Rnf6 E3 ubiquitin-protein ligase RNF6 in Mus musculus

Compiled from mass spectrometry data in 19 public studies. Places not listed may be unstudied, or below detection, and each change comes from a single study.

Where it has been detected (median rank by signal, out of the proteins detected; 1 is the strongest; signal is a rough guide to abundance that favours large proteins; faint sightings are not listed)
• induced regulatory T cells  #2000 of 3800 (1 study)
• round spermatids  #3900 of 7000 (1 study)
• CD8+ T cells  #4100 of 6800 (2 studies, 4000 to 4100)
• hepatoma cells  #4700 of 8600 (1 study)
• colon epithelium (Mus musculus with Citrobacter rodentium)  #4300 of 6300 (1 study)
• IMG microglial cells  #5000 of 8300 (1 study)
• embryonic fibroblasts  #5000 of 8200 (3 studies, 4500 to 5800)

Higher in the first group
• Myc knockout vs control, in splenic follicular B cells from mice, sorted and activated in culture with anti-IgM and IL-4 for 24 h: 2.1x (n=3)
• DSS colitis day 80 vs healthy, in decellularized extracellular matrix of colon from mice: 3.5x (n=5)
• CRM12 C. rodentium-attached cells (6 dpi) vs uninfected, in EpCAM+ colonic epithelial cells sorted from distal colon of C57BL/6 mice: 1.3x (n=3)
• CYLD-deficient vs wild-type, day 4 of reprogramming, in mouse embryonic fibroblasts and early iPSC colonies during reprogramming with Yamanaka factors: 2.2x (n=3)
• wild-type Citrobacter rodentium infection vs uninfected, in intestinal epithelial cells isolated from the colon of mice: 1.5x (n=2)
• early pachytene vs zygotene spermatocytes, in sorted male germ cells from mouse testis: 3.4x (n=3)

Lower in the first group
• CD3/CD28 stimulation for 48 h vs not stimulated, Foxk1 knockout, in CD8+ T cells from wild-type mice: 3.3x (n=4)
• day 3 vs day 0 of reprogramming, CYLD-deficient, in mouse embryonic fibroblasts and early iPSC colonies during reprogramming with Yamanaka factors: 2.1x (n=3)
• 200 nM halofuginone (5 h) vs untreated, in eIF2α S/S cells, in mouse embryonic fibroblasts with wild-type eIF2α (S/S): 1.6x (n=2)
• 200 nM halofuginone (5 h) vs untreated, in eIF2α A/A cells, in mouse embryonic fibroblasts with non-phosphorylatable eIF2α (S51A, A/A): 1.4x (n=2)
• 24 h 2D culture of primary hepatocytes vs whole liver, in primary hepatocytes isolated from liver of adult male C57BL/6NTac mice and 2D-cultured vs liver of adult male C57BL/6NTac mice: quantified only in Liver (n=8)
• round spermatids vs late diplotene spermatocytes, in sorted male germ cells from mouse testis: 2.9x (n=3)

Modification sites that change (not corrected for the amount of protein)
• S183 phosphorylation (Q9DBU5): insulin (100 nM, 10 min) vs no insulin, in control cells, in mouse 3T3-L1 adipocytes differentiated in culture: 1.6x lower (n=6)
• S183 phosphorylation (Q9DBU5): insulin (100 nM, 10 min) vs no insulin, in dexamethasone-treated cells, in mouse 3T3-L1 adipocytes differentiated in culture: 1.6x lower (n=4)
• S183 phosphorylation (Q9DBU5): chronic insulin vs untreated, both insulin-stimulated, in mouse 3T3-L1 adipocytes differentiated in culture: 2.1x higher (n=4)
• S183 phosphorylation (Q9DBU5): Ybx1 shRNA knockdown vs non-targeting shRNA, in mouse Ba/F3 pro-B cells expressing JAK2 V617F: 2x higher (n=4)
• S559 phosphorylation (Q9DBU5): HBSS starvation (1 h) vs fed DMEM, in ULK1-re-expressing cells, in ULK1/ULK2 double knockout mouse embryonic fibroblasts: 1.8x lower (n=5)
• S559 phosphorylation (Q9DBU5): day 3 vs day 1 after plating, Erk1 R84H, in mouse NIH3T3 cell clones stably expressing human Erk1: 2.5x lower (n=3)